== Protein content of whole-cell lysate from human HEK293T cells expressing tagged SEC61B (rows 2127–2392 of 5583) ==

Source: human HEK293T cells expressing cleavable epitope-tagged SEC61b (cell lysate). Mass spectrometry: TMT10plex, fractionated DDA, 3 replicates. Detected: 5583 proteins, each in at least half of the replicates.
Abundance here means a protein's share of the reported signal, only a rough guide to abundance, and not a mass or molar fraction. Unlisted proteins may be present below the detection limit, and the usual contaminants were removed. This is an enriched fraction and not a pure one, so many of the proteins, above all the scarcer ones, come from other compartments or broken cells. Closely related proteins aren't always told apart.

{"rank": 2127, "gene": "SAMHD1", "protein name": "Deoxynucleoside triphosphate triphosphohydrolase SAMHD1", "share (ppm)": 70}
{"rank": 2128, "gene": "DHRS7", "protein name": "Dehydrogenase/reductase SDR family member 7", "share (ppm)": 70}
{"rank": 2129, "gene": "SKIC3", "protein name": "Superkiller complex protein 3", "share (ppm)": 70}
{"rank": 2130, "gene": "GABPB1", "protein name": "GA-binding protein subunit beta-1", "share (ppm)": 70}
{"rank": 2131, "gene": "ATXN10", "protein name": "Ataxin-10", "share (ppm)": 69}
{"rank": 2132, "gene": "ENO3", "protein name": "Beta-enolase", "share (ppm)": 69}
{"rank": 2133, "gene": "MRPS7", "protein name": "Small ribosomal subunit protein uS7m", "share (ppm)": 69}
{"rank": 2134, "gene": "PBDC1", "protein name": "Protein PBDC1", "share (ppm)": 69}
{"rank": 2135, "gene": "OSBPL1A", "protein name": "Oxysterol-binding protein-related protein 1", "share (ppm)": 69}
{"rank": 2136, "gene": "NUP153", "protein name": "Nuclear pore complex protein Nup153", "share (ppm)": 69}
{"rank": 2137, "gene": "ATAD2B", "protein name": "ATPase family AAA domain-containing protein 2B", "share (ppm)": 69}
{"rank": 2138, "gene": "ANLN", "protein name": "Anillin", "share (ppm)": 69}
{"rank": 2139, "gene": "HELZ", "protein name": "Probable helicase with zinc finger domain", "share (ppm)": 69}
{"rank": 2140, "gene": "OXA1L", "protein name": "Mitochondrial inner membrane protein OXA1L", "share (ppm)": 69}
{"rank": 2141, "gene": "ILK", "protein name": "Scaffold protein ILK", "share (ppm)": 69}
{"rank": 2142, "gene": "POGLUT3", "protein name": "Protein O-glucosyltransferase 3", "share (ppm)": 69}
{"rank": 2143, "gene": "CTNNA1", "protein name": "Catenin alpha-1", "share (ppm)": 69}
{"rank": 2144, "gene": "CADM1", "protein name": "Cell adhesion molecule 1", "share (ppm)": 69}
{"rank": 2145, "gene": "MRPL39", "protein name": "Large ribosomal subunit protein mL39", "share (ppm)": 69}
{"rank": 2146, "gene": "DCP1A", "protein name": "mRNA-decapping enzyme 1A", "share (ppm)": 68}
{"rank": 2147, "gene": "MRPS18A", "protein name": "Large ribosomal subunit protein mL66", "share (ppm)": 68}
{"rank": 2148, "gene": "EPS15", "protein name": "Epidermal growth factor receptor substrate 15", "share (ppm)": 68}
{"rank": 2149, "gene": "MAPRE2", "protein name": "Microtubule-associated protein RP/EB family member 2", "share (ppm)": 68}
{"rank": 2150, "gene": "WDR46", "protein name": "WD repeat-containing protein 46", "share (ppm)": 68}
{"rank": 2151, "gene": "ACOT7", "protein name": "Cytosolic acyl coenzyme A thioester hydrolase", "share (ppm)": 68}
{"rank": 2152, "gene": "HPS6", "protein name": "BLOC-2 complex member HPS6", "share (ppm)": 68}
{"rank": 2153, "gene": "RFC5", "protein name": "Replication factor C subunit 5", "share (ppm)": 68}
{"rank": 2154, "gene": "ATP2B4", "protein name": "Plasma membrane calcium-transporting ATPase 4", "share (ppm)": 68}
{"rank": 2155, "gene": "RABGAP1", "protein name": "Rab GTPase-activating protein 1", "share (ppm)": 68}
{"rank": 2156, "gene": "GPRIN1", "protein name": "G protein-regulated inducer of neurite outgrowth 1", "share (ppm)": 68}
{"rank": 2157, "gene": "SETD3", "protein name": "Actin-histidine N-methyltransferase", "share (ppm)": 68}
{"rank": 2158, "gene": "DNAJC5", "protein name": "DnaJ homolog subfamily C member 5", "share (ppm)": 68}
{"rank": 2159, "gene": "CDC42", "protein name": "Cell division control protein 42 homolog", "share (ppm)": 68}
{"rank": 2160, "gene": "UGP2", "protein name": "UTP--glucose-1-phosphate uridylyltransferase", "share (ppm)": 68}
{"rank": 2161, "gene": "MAIP1", "protein name": "m-AAA protease-interacting protein 1, mitochondrial", "share (ppm)": 68}
{"rank": 2162, "gene": "DHX37", "protein name": "Probable ATP-dependent RNA helicase DHX37", "share (ppm)": 68}
{"rank": 2163, "gene": "NUP37", "protein name": "Nucleoporin Nup37", "share (ppm)": 68}
{"rank": 2164, "gene": "CAPN2", "protein name": "Calpain-2 catalytic subunit", "share (ppm)": 68}
{"rank": 2165, "gene": "MRPL49", "protein name": "Large ribosomal subunit protein mL49", "share (ppm)": 68}
{"rank": 2166, "gene": "ANAPC1", "protein name": "Anaphase-promoting complex subunit 1", "share (ppm)": 67}
{"rank": 2167, "gene": "XRCC4", "protein name": "DNA repair protein XRCC4", "share (ppm)": 67}
{"rank": 2168, "gene": "MTCH2", "protein name": "Mitochondrial carrier homolog 2", "share (ppm)": 67}
{"rank": 2169, "gene": "SMPD4", "protein name": "Sphingomyelin phosphodiesterase 4", "share (ppm)": 67}
{"rank": 2170, "gene": "GTF3C2", "protein name": "General transcription factor 3C polypeptide 2", "share (ppm)": 67}
{"rank": 2171, "gene": "ZNF703", "protein name": "Zinc finger protein 703", "share (ppm)": 67}
{"rank": 2172, "gene": "UBA3", "protein name": "NEDD8-activating enzyme E1 catalytic subunit", "share (ppm)": 67}
{"rank": 2173, "gene": "FAR1", "protein name": "Fatty acyl-CoA reductase 1", "share (ppm)": 67}
{"rank": 2174, "gene": "NHP2", "protein name": "H/ACA ribonucleoprotein complex subunit 2", "share (ppm)": 67}
{"rank": 2175, "gene": "FDX1", "protein name": "Adrenodoxin, mitochondrial", "share (ppm)": 67}
{"rank": 2176, "gene": "PDE4DIP", "protein name": "Myomegalin", "share (ppm)": 67}
{"rank": 2177, "gene": "PDZD8", "protein name": "PDZ domain-containing protein 8", "share (ppm)": 67}
{"rank": 2178, "gene": "INTS6", "protein name": "Integrator complex subunit 6", "share (ppm)": 67}
{"rank": 2179, "gene": "CTNNBL1", "protein name": "Beta-catenin-like protein 1", "share (ppm)": 67}
{"rank": 2180, "gene": "MSTO1", "protein name": "Protein misato homolog 1", "share (ppm)": 67}
{"rank": 2181, "gene": "ERH", "protein name": "Enhancer of rudimentary homolog", "share (ppm)": 67}
{"rank": 2182, "gene": "GNPDA1", "protein name": "Glucosamine-6-phosphate deaminase 1", "share (ppm)": 67}
{"rank": 2183, "gene": "VAMP7", "protein name": "Vesicle-associated membrane protein 7", "share (ppm)": 67}
{"rank": 2184, "gene": "MRPS6", "protein name": "Small ribosomal subunit protein bS6m", "share (ppm)": 67}
{"rank": 2185, "gene": "L1RE1", "protein name": "LINE-1 retrotransposable element ORF1 protein", "share (ppm)": 67}
{"rank": 2186, "gene": "ACAD8", "protein name": "Isobutyryl-CoA dehydrogenase, mitochondrial", "share (ppm)": 67}
{"rank": 2187, "gene": "CASKIN2", "protein name": "Caskin-2", "share (ppm)": 67}
{"rank": 2188, "gene": "CCDC51", "protein name": "Mitochondrial potassium channel", "share (ppm)": 67}
{"rank": 2189, "gene": "BPNT1", "protein name": "3'(2'),5'-bisphosphate nucleotidase 1", "share (ppm)": 67}
{"rank": 2190, "gene": "NUP35", "protein name": "Nucleoporin NUP35", "share (ppm)": 67}
{"rank": 2191, "gene": "CENPV", "protein name": "Centromere protein V", "share (ppm)": 66}
{"rank": 2192, "gene": "RHEB", "protein name": "GTP-binding protein Rheb", "share (ppm)": 66}
{"rank": 2193, "gene": "MMAB", "protein name": "Corrinoid adenosyltransferase MMAB", "share (ppm)": 66}
{"rank": 2194, "gene": "SSR1", "protein name": "Translocon-associated protein subunit alpha", "share (ppm)": 66}
{"rank": 2195, "gene": "SLC6A15", "protein name": "Sodium-dependent neutral amino acid transporter B(0)AT2", "share (ppm)": 66}
{"rank": 2196, "gene": "HSD17B11", "protein name": "Estradiol 17-beta-dehydrogenase 11", "share (ppm)": 66}
{"rank": 2197, "gene": "TOMM40", "protein name": "Mitochondrial import receptor subunit TOM40 homolog", "share (ppm)": 66}
{"rank": 2198, "gene": "DNA2", "protein name": "DNA replication ATP-dependent helicase/nuclease DNA2", "share (ppm)": 66}
{"rank": 2199, "gene": "INTS6L", "protein name": "Integrator complex subunit 6-like", "share (ppm)": 66}
{"rank": 2200, "gene": "NLE1", "protein name": "Notchless protein homolog 1", "share (ppm)": 66}
{"rank": 2201, "gene": "OSBPL9", "protein name": "Oxysterol-binding protein-related protein 9", "share (ppm)": 66}
{"rank": 2202, "gene": "UBXN4", "protein name": "UBX domain-containing protein 4", "share (ppm)": 66}
{"rank": 2203, "gene": "CPVL", "protein name": "Probable serine carboxypeptidase CPVL", "share (ppm)": 66}
{"rank": 2204, "gene": "LIN7C", "protein name": "Protein lin-7 homolog C", "share (ppm)": 66}
{"rank": 2205, "gene": "SMAD1", "protein name": "Mothers against decapentaplegic homolog 1", "share (ppm)": 66}
{"rank": 2206, "gene": "VRK2", "protein name": "Serine/threonine-protein kinase VRK2", "share (ppm)": 66}
{"rank": 2207, "gene": "PSMB6", "protein name": "Proteasome subunit beta type-6", "share (ppm)": 66}
{"rank": 2208, "gene": "POLR2C", "protein name": "DNA-directed RNA polymerase II subunit RPB3", "share (ppm)": 65}
{"rank": 2209, "gene": "STK24", "protein name": "Serine/threonine-protein kinase 24", "share (ppm)": 65}
{"rank": 2210, "gene": "ACTR3B", "protein name": "Actin-related protein 3B", "share (ppm)": 65}
{"rank": 2211, "gene": "WDR11", "protein name": "WD repeat-containing protein 11", "share (ppm)": 65}
{"rank": 2212, "gene": "NCSTN", "protein name": "Nicastrin", "share (ppm)": 65}
{"rank": 2213, "gene": "HECTD4", "protein name": "Probable E3 ubiquitin-protein ligase HECTD4", "share (ppm)": 65}
{"rank": 2214, "gene": "ACBD5", "protein name": "Acyl-CoA-binding domain-containing protein 5", "share (ppm)": 65}
{"rank": 2215, "gene": "CCDC12", "protein name": "Coiled-coil domain-containing protein 12", "share (ppm)": 65}
{"rank": 2216, "gene": "MCAM", "protein name": "Cell surface glycoprotein MUC18", "share (ppm)": 65}
{"rank": 2217, "gene": "PECR", "protein name": "Peroxisomal trans-2-enoyl-CoA reductase", "share (ppm)": 65}
{"rank": 2218, "gene": "RER1", "protein name": "Protein RER1", "share (ppm)": 65}
{"rank": 2219, "gene": "NUP107", "protein name": "Nuclear pore complex protein Nup107", "share (ppm)": 65}
{"rank": 2220, "gene": "CEP135", "protein name": "Centrosomal protein of 135 kDa", "share (ppm)": 65}
{"rank": 2221, "gene": "FKBP14", "protein name": "Peptidyl-prolyl cis-trans isomerase FKBP14", "share (ppm)": 65}
{"rank": 2222, "gene": "SMC5", "protein name": "Structural maintenance of chromosomes protein 5", "share (ppm)": 65}
{"rank": 2223, "gene": "TEX264", "protein name": "Testis-expressed protein 264", "share (ppm)": 65}
{"rank": 2224, "gene": "MRPL44", "protein name": "Large ribosomal subunit protein mL44", "share (ppm)": 65}
{"rank": 2225, "gene": "TSC22D2", "protein name": "TSC22 domain family protein 2", "share (ppm)": 64}
{"rank": 2226, "gene": "MPST", "protein name": "3-mercaptopyruvate sulfurtransferase", "share (ppm)": 64}
{"rank": 2227, "gene": "EIF2D", "protein name": "Eukaryotic translation initiation factor 2D", "share (ppm)": 64}
{"rank": 2228, "gene": "EIF2A", "protein name": "Eukaryotic translation initiation factor 2A", "share (ppm)": 64}
{"rank": 2229, "gene": "DNAJA3", "protein name": "DnaJ homolog subfamily A member 3, mitochondrial", "share (ppm)": 64}
{"rank": 2230, "gene": "LNPK", "protein name": "Endoplasmic reticulum junction formation protein lunapark", "share (ppm)": 64}
{"rank": 2231, "gene": "TPBG", "protein name": "Trophoblast glycoprotein", "share (ppm)": 64}
{"rank": 2232, "gene": "AGO2", "protein name": "Protein argonaute-2", "share (ppm)": 64}
{"rank": 2233, "gene": "RAB4A", "protein name": "Ras-related protein Rab-4A", "share (ppm)": 64}
{"rank": 2234, "gene": "SNX3", "protein name": "Sorting nexin-3", "share (ppm)": 64}
{"rank": 2235, "gene": "SESTD1", "protein name": "SEC14 domain and spectrin repeat-containing protein 1", "share (ppm)": 64}
{"rank": 2236, "gene": "ZNF445", "protein name": "Zinc finger protein 445", "share (ppm)": 64}
{"rank": 2237, "gene": "GAK", "protein name": "Cyclin-G-associated kinase", "share (ppm)": 64}
{"rank": 2238, "gene": "LSM7", "protein name": "U6 snRNA-associated Sm-like protein LSm7", "share (ppm)": 64}
{"rank": 2239, "gene": "GLB1", "protein name": "Beta-galactosidase", "share (ppm)": 64}
{"rank": 2240, "gene": "DOCK6", "protein name": "Dedicator of cytokinesis protein 6", "share (ppm)": 64}
{"rank": 2241, "gene": "FDXR", "protein name": "NADPH:adrenodoxin oxidoreductase, mitochondrial", "share (ppm)": 64}
{"rank": 2242, "gene": "TM9SF3", "protein name": "Transmembrane 9 superfamily member 3", "share (ppm)": 64}
{"rank": 2243, "gene": "VWA8", "protein name": "von Willebrand factor A domain-containing protein 8", "share (ppm)": 64}
{"rank": 2244, "gene": "CCNT1", "protein name": "Cyclin-T1", "share (ppm)": 64}
{"rank": 2245, "gene": "GNAQ", "protein name": "Guanine nucleotide-binding protein G(q) subunit alpha", "share (ppm)": 64}
{"rank": 2246, "gene": "RRP7A", "protein name": "Ribosomal RNA-processing protein 7 homolog A", "share (ppm)": 64}
{"rank": 2247, "gene": "ACTL6A", "protein name": "Actin-like protein 6A", "share (ppm)": 64}
{"rank": 2248, "gene": "VPS50", "protein name": "Syndetin", "share (ppm)": 64}
{"rank": 2249, "gene": "ERGIC3", "protein name": "Endoplasmic reticulum-Golgi intermediate compartment protein 3", "share (ppm)": 64}
{"rank": 2250, "gene": "RAB11FIP1", "protein name": "Rab11 family-interacting protein 1", "share (ppm)": 63}
{"rank": 2251, "gene": "VAMP3", "protein name": "Vesicle-associated membrane protein 3", "share (ppm)": 63}
{"rank": 2252, "gene": "MARS2", "protein name": "Methionine--tRNA ligase, mitochondrial", "share (ppm)": 63}
{"rank": 2253, "gene": "PFKL", "protein name": "ATP-dependent 6-phosphofructokinase, liver type", "share (ppm)": 63}
{"rank": 2254, "gene": "SMYD2", "protein name": "N-lysine methyltransferase SMYD2", "share (ppm)": 63}
{"rank": 2255, "gene": "MRPS35", "protein name": "Small ribosomal subunit protein mS35", "share (ppm)": 63}
{"rank": 2256, "gene": "STX5", "protein name": "Syntaxin-5", "share (ppm)": 63}
{"rank": 2257, "gene": "RNF2", "protein name": "E3 ubiquitin-protein ligase RING2", "share (ppm)": 63}
{"rank": 2258, "gene": "CD2BP2", "protein name": "CD2 antigen cytoplasmic tail-binding protein 2", "share (ppm)": 63}
{"rank": 2259, "gene": "NGDN", "protein name": "Neuroguidin", "share (ppm)": 63}
{"rank": 2260, "gene": "HSPB1", "protein name": "Heat shock protein beta-1", "share (ppm)": 63}
{"rank": 2261, "gene": "TOP1MT", "protein name": "DNA topoisomerase I, mitochondrial", "share (ppm)": 63}
{"rank": 2262, "gene": "CLPTM1", "protein name": "Putative lipid scramblase CLPTM1", "share (ppm)": 63}
{"rank": 2263, "gene": "COPZ1", "protein name": "Coatomer subunit zeta-1", "share (ppm)": 63}
{"rank": 2264, "gene": "SCAP", "protein name": "Sterol regulatory element-binding protein cleavage-activating protein", "share (ppm)": 63}
{"rank": 2265, "gene": "DLGAP5", "protein name": "Disks large-associated protein 5", "share (ppm)": 63}
{"rank": 2266, "gene": "PKN2", "protein name": "Serine/threonine-protein kinase N2", "share (ppm)": 62}
{"rank": 2267, "gene": "SKIC2", "protein name": "Superkiller complex protein 2", "share (ppm)": 62}
{"rank": 2268, "gene": "TES", "protein name": "Testin", "share (ppm)": 62}
{"rank": 2269, "gene": "NRAS", "protein name": "GTPase NRas", "share (ppm)": 62}
{"rank": 2270, "gene": "SAMM50", "protein name": "Sorting and assembly machinery component 50 homolog", "share (ppm)": 62}
{"rank": 2271, "gene": "CLPTM1L", "protein name": "Lipid scramblase CLPTM1L", "share (ppm)": 62}
{"rank": 2272, "gene": "SDF4", "protein name": "45 kDa calcium-binding protein", "share (ppm)": 62}
{"rank": 2273, "gene": "CYFIP2", "protein name": "Cytoplasmic FMR1-interacting protein 2", "share (ppm)": 62}
{"rank": 2274, "gene": "EHD4", "protein name": "EH domain-containing protein 4", "share (ppm)": 62}
{"rank": 2275, "gene": "AP3S1", "protein name": "AP-3 complex subunit sigma-1", "share (ppm)": 62}
{"rank": 2276, "gene": "TENT4B", "protein name": "Terminal nucleotidyltransferase 4B", "share (ppm)": 62}
{"rank": 2277, "gene": "SPATS2L", "protein name": "SPATS2-like protein", "share (ppm)": 62}
{"rank": 2278, "gene": "PSMB4", "protein name": "Proteasome subunit beta type-4", "share (ppm)": 62}
{"rank": 2279, "gene": "EPHX1", "protein name": "Epoxide hydrolase 1", "share (ppm)": 62}
{"rank": 2280, "gene": "RNMT", "protein name": "mRNA cap guanine-N(7) methyltransferase", "share (ppm)": 62}
{"rank": 2281, "gene": "UGDH", "protein name": "UDP-glucose 6-dehydrogenase", "share (ppm)": 62}
{"rank": 2282, "gene": "DDX28", "protein name": "Probable ATP-dependent RNA helicase DDX28", "share (ppm)": 62}
{"rank": 2283, "gene": "SESN2", "protein name": "Sestrin-2", "share (ppm)": 62}
{"rank": 2284, "gene": "CISD2", "protein name": "CDGSH iron-sulfur domain-containing protein 2", "share (ppm)": 62}
{"rank": 2285, "gene": "RANBP3", "protein name": "Ran-binding protein 3", "share (ppm)": 62}
{"rank": 2286, "gene": "CERS2", "protein name": "Ceramide synthase 2", "share (ppm)": 62}
{"rank": 2287, "gene": "HDGF", "protein name": "Hepatoma-derived growth factor", "share (ppm)": 61}
{"rank": 2288, "gene": "SLC38A1", "protein name": "Sodium-coupled neutral amino acid symporter 1", "share (ppm)": 61}
{"rank": 2289, "gene": "NEURL4", "protein name": "Neuralized-like protein 4", "share (ppm)": 61}
{"rank": 2290, "gene": "IFT172", "protein name": "Intraflagellar transport protein 172 homolog", "share (ppm)": 61}
{"rank": 2291, "gene": "M6PR", "protein name": "Cation-dependent mannose-6-phosphate receptor", "share (ppm)": 61}
{"rank": 2292, "gene": "FABP5", "protein name": "Fatty acid-binding protein 5", "share (ppm)": 61}
{"rank": 2293, "gene": "CCDC117", "protein name": "Coiled-coil domain-containing protein 117", "share (ppm)": 61}
{"rank": 2294, "gene": "TTC27", "protein name": "Tetratricopeptide repeat protein 27", "share (ppm)": 61}
{"rank": 2295, "gene": "LUZP1", "protein name": "Leucine zipper protein 1", "share (ppm)": 61}
{"rank": 2296, "gene": "RSU1", "protein name": "Ras suppressor protein 1", "share (ppm)": 61}
{"rank": 2297, "gene": "OGDHL", "protein name": "2-oxoglutarate dehydrogenase-like, mitochondrial", "share (ppm)": 61}
{"rank": 2298, "gene": "EXOSC1", "protein name": "Exosome complex component CSL4", "share (ppm)": 61}
{"rank": 2299, "gene": "CSNK1A1", "protein name": "Casein kinase I isoform alpha", "share (ppm)": 61}
{"rank": 2300, "gene": "DDX51", "protein name": "ATP-dependent RNA helicase DDX51", "share (ppm)": 61}
{"rank": 2301, "gene": "GPATCH8", "protein name": "G patch domain-containing protein 8", "share (ppm)": 61}
{"rank": 2302, "gene": "MCMBP", "protein name": "Mini-chromosome maintenance complex-binding protein", "share (ppm)": 61}
{"rank": 2303, "gene": "GSR", "protein name": "Glutathione reductase, mitochondrial", "share (ppm)": 61}
{"rank": 2304, "gene": "KDM1A", "protein name": "Lysine-specific histone demethylase 1A", "share (ppm)": 61}
{"rank": 2305, "gene": "ZHX1", "protein name": "Zinc fingers and homeoboxes protein 1", "share (ppm)": 61}
{"rank": 2306, "gene": "POLR1B", "protein name": "DNA-directed RNA polymerase I subunit RPA2", "share (ppm)": 61}
{"rank": 2307, "gene": "SLC39A10", "protein name": "Zinc transporter ZIP10", "share (ppm)": 61}
{"rank": 2308, "gene": "AFG1L", "protein name": "AFG1-like ATPase", "share (ppm)": 61}
{"rank": 2309, "gene": "EPS15L1", "protein name": "Epidermal growth factor receptor substrate 15-like 1", "share (ppm)": 61}
{"rank": 2310, "gene": "VPS11", "protein name": "Vacuolar protein sorting-associated protein 11 homolog", "share (ppm)": 61}
{"rank": 2311, "gene": "MAP2K2", "protein name": "Dual specificity mitogen-activated protein kinase kinase 2", "share (ppm)": 61}
{"rank": 2312, "gene": "ARMT1", "protein name": "Damage-control phosphatase ARMT1", "share (ppm)": 61}
{"rank": 2313, "gene": "DCAF1", "protein name": "DDB1- and CUL4-associated factor 1", "share (ppm)": 60}
{"rank": 2314, "gene": "TBCA", "protein name": "Tubulin-specific chaperone A", "share (ppm)": 60}
{"rank": 2315, "gene": "LIN28B", "protein name": "Protein lin-28 homolog B", "share (ppm)": 60}
{"rank": 2316, "gene": "AATF", "protein name": "Protein AATF", "share (ppm)": 60}
{"rank": 2317, "gene": "INO80", "protein name": "Chromatin-remodeling ATPase INO80", "share (ppm)": 60}
{"rank": 2318, "gene": "TIMMDC1", "protein name": "Complex I assembly factor TIMMDC1, mitochondrial", "share (ppm)": 60}
{"rank": 2319, "gene": "RBM3", "protein name": "RNA-binding protein 3", "share (ppm)": 60}
{"rank": 2320, "gene": "PDLIM5", "protein name": "PDZ and LIM domain protein 5", "share (ppm)": 60}
{"rank": 2321, "gene": "SLC25A17", "protein name": "Peroxisomal membrane protein PMP34", "share (ppm)": 60}
{"rank": 2322, "gene": "PTK7", "protein name": "Inactive tyrosine-protein kinase 7", "share (ppm)": 60}
{"rank": 2323, "gene": "FASTKD2", "protein name": "FAST kinase domain-containing protein 2, mitochondrial", "share (ppm)": 60}
{"rank": 2324, "gene": "SNUPN", "protein name": "Snurportin-1", "share (ppm)": 60}
{"rank": 2325, "gene": "DNAJC1", "protein name": "DnaJ homolog subfamily C member 1", "share (ppm)": 60}
{"rank": 2326, "gene": "KCTD15", "protein name": "BTB/POZ domain-containing protein KCTD15", "share (ppm)": 60}
{"rank": 2327, "gene": "ADAM10", "protein name": "Disintegrin and metalloproteinase domain-containing protein 10", "share (ppm)": 60}
{"rank": 2328, "gene": "COTL1", "protein name": "Coactosin-like protein", "share (ppm)": 60}
{"rank": 2329, "gene": "RPL22L1", "protein name": "Ribosomal protein eL22-like", "share (ppm)": 60}
{"rank": 2330, "gene": "STX8", "protein name": "Syntaxin-8", "share (ppm)": 60}
{"rank": 2331, "gene": "MRPL53", "protein name": "Large ribosomal subunit protein mL53", "share (ppm)": 60}
{"rank": 2332, "gene": "ATP6AP2", "protein name": "Renin receptor", "share (ppm)": 60}
{"rank": 2333, "gene": "PSMB3", "protein name": "Proteasome subunit beta type-3", "share (ppm)": 60}
{"rank": 2334, "gene": "CCNH", "protein name": "Cyclin-H", "share (ppm)": 60}
{"rank": 2335, "gene": "ACSL4", "protein name": "Long-chain-fatty-acid--CoA ligase 4", "share (ppm)": 60}
{"rank": 2336, "gene": "POFUT1", "protein name": "GDP-fucose protein O-fucosyltransferase 1", "share (ppm)": 60}
{"rank": 2337, "gene": "MRPS21", "protein name": "Small ribosomal subunit protein bS21m", "share (ppm)": 59}
{"rank": 2338, "gene": "GSN", "protein name": "Gelsolin", "share (ppm)": 59}
{"rank": 2339, "gene": "RAC1", "protein name": "Ras-related C3 botulinum toxin substrate 1", "share (ppm)": 59}
{"rank": 2340, "gene": "PPP6C", "protein name": "Serine/threonine-protein phosphatase 6 catalytic subunit", "share (ppm)": 59}
{"rank": 2341, "gene": "CCDC25", "protein name": "Coiled-coil domain-containing protein 25", "share (ppm)": 59}
{"rank": 2342, "gene": "MTX2", "protein name": "Metaxin-2", "share (ppm)": 59}
{"rank": 2343, "gene": "CC2D1B", "protein name": "Coiled-coil and C2 domain-containing protein 1B", "share (ppm)": 59}
{"rank": 2344, "gene": "EGLN1", "protein name": "Egl nine homolog 1", "share (ppm)": 59}
{"rank": 2345, "gene": "WDR55", "protein name": "WD repeat-containing protein 55", "share (ppm)": 59}
{"rank": 2346, "gene": "CCDC8", "protein name": "Coiled-coil domain-containing protein 8", "share (ppm)": 59}
{"rank": 2347, "gene": "PKN1", "protein name": "Serine/threonine-protein kinase N1", "share (ppm)": 59}
{"rank": 2348, "gene": "UQCRQ", "protein name": "Cytochrome b-c1 complex subunit 8", "share (ppm)": 59}
{"rank": 2349, "gene": "PREP", "protein name": "Prolyl endopeptidase", "share (ppm)": 59}
{"rank": 2350, "gene": "ZFX", "protein name": "Zinc finger X-chromosomal protein", "share (ppm)": 59}
{"rank": 2351, "gene": "DOCK11", "protein name": "Dedicator of cytokinesis protein 11", "share (ppm)": 59}
{"rank": 2352, "gene": "TBK1", "protein name": "Serine/threonine-protein kinase TBK1", "share (ppm)": 59}
{"rank": 2353, "gene": "SAAL1", "protein name": "Protein SAAL1", "share (ppm)": 59}
{"rank": 2354, "gene": "LIN7A", "protein name": "Protein lin-7 homolog A", "share (ppm)": 59}
{"rank": 2355, "gene": "PPP4R1", "protein name": "Serine/threonine-protein phosphatase 4 regulatory subunit 1", "share (ppm)": 59}
{"rank": 2356, "gene": "ARHGAP29", "protein name": "Rho GTPase-activating protein 29", "share (ppm)": 59}
{"rank": 2357, "gene": "PCMT1", "protein name": "Protein-L-isoaspartate(D-aspartate) O-methyltransferase", "share (ppm)": 59}
{"rank": 2358, "gene": "SERPINB6", "protein name": "Serpin B6", "share (ppm)": 59}
{"rank": 2359, "gene": "TM9SF4", "protein name": "Transmembrane 9 superfamily member 4", "share (ppm)": 59}
{"rank": 2360, "gene": "SARNP", "protein name": "SAP domain-containing ribonucleoprotein", "share (ppm)": 59}
{"rank": 2361, "gene": "MRPS31", "protein name": "Small ribosomal subunit protein mS31", "share (ppm)": 58}
{"rank": 2362, "gene": "FAM114A2", "protein name": "Protein FAM114A2", "share (ppm)": 58}
{"rank": 2363, "gene": "ZNF106", "protein name": "Zinc finger protein 106", "share (ppm)": 58}
{"rank": 2364, "gene": "NAA25", "protein name": "N-alpha-acetyltransferase 25, NatB auxiliary subunit", "share (ppm)": 58}
{"rank": 2365, "gene": "HRAS", "protein name": "GTPase HRas", "share (ppm)": 58}
{"rank": 2366, "gene": "MYO1D", "protein name": "Unconventional myosin-Id", "share (ppm)": 58}
{"rank": 2367, "gene": "CRTAP", "protein name": "Cartilage-associated protein", "share (ppm)": 58}
{"rank": 2368, "gene": "IVD", "protein name": "Isovaleryl-CoA dehydrogenase, mitochondrial", "share (ppm)": 58}
{"rank": 2369, "gene": "CAP2", "protein name": "Adenylyl cyclase-associated protein 2", "share (ppm)": 58}
{"rank": 2370, "gene": "CHAMP1", "protein name": "Chromosome alignment-maintaining phosphoprotein 1", "share (ppm)": 58}
{"rank": 2371, "gene": "TSC2", "protein name": "Tuberin", "share (ppm)": 58}
{"rank": 2372, "gene": "DHRS4", "protein name": "Dehydrogenase/reductase SDR family member 4", "share (ppm)": 58}
{"rank": 2373, "gene": "TTF1", "protein name": "Transcription termination factor 1", "share (ppm)": 58}
{"rank": 2374, "gene": "BLM", "protein name": "RecQ-like DNA helicase BLM", "share (ppm)": 58}
{"rank": 2375, "gene": "TAF8", "protein name": "Transcription initiation factor TFIID subunit 8", "share (ppm)": 58}
{"rank": 2376, "gene": "ARHGAP17", "protein name": "Rho GTPase-activating protein 17", "share (ppm)": 58}
{"rank": 2377, "gene": "RFT1", "protein name": "Man(5)GlcNAc(2)-PP-dolichol translocation protein RFT1", "share (ppm)": 58}
{"rank": 2378, "gene": "UBQLN2", "protein name": "Ubiquilin-2", "share (ppm)": 58}
{"rank": 2379, "gene": "NDUFA9", "protein name": "NADH dehydrogenase [ubiquinone] 1 alpha subcomplex subunit 9, mitochondrial", "share (ppm)": 58}
{"rank": 2380, "gene": "SLC29A1", "protein name": "Equilibrative nucleoside transporter 1", "share (ppm)": 57}
{"rank": 2381, "gene": "TSPYL1", "protein name": "Testis-specific Y-encoded-like protein 1", "share (ppm)": 57}
{"rank": 2382, "gene": "ZNF711", "protein name": "Zinc finger protein 711", "share (ppm)": 57}
{"rank": 2383, "gene": "MAP7D1", "protein name": "MAP7 domain-containing protein 1", "share (ppm)": 57}
{"rank": 2384, "gene": "POLD3", "protein name": "DNA polymerase delta subunit 3", "share (ppm)": 57}
{"rank": 2385, "gene": "CPOX", "protein name": "Oxygen-dependent coproporphyrinogen-III oxidase, mitochondrial", "share (ppm)": 57}
{"rank": 2386, "gene": "AKAP8L", "protein name": "A-kinase anchor protein 8-like", "share (ppm)": 57}
{"rank": 2387, "gene": "OBSL1", "protein name": "Obscurin-like protein 1", "share (ppm)": 57}
{"rank": 2388, "gene": "FN3KRP", "protein name": "Ketosamine-3-kinase", "share (ppm)": 57}
{"rank": 2389, "gene": "HDAC3", "protein name": "Histone deacetylase 3", "share (ppm)": 57}
{"rank": 2390, "gene": "ZMYM2", "protein name": "Zinc finger MYM-type protein 2", "share (ppm)": 57}
{"rank": 2391, "gene": "DDX52", "protein name": "Probable ATP-dependent RNA helicase DDX52", "share (ppm)": 57}
{"rank": 2392, "gene": "ARHGEF2", "protein name": "Rho guanine nucleotide exchange factor 2", "share (ppm)": 57}